**N-Feruloylserotonin**

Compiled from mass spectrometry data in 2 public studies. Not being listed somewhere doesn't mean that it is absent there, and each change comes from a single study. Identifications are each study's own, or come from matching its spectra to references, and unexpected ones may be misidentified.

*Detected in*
mother bulb (Corydalis yanhusuo)  1 study
son bulb (Corydalis yanhusuo)  1 study
leaf (Oryza sativa)  1 study

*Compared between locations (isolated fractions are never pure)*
son bulb vs mother bulb, expansion period, in Corydalis yanhusuo: 4.4-fold higher (n=3)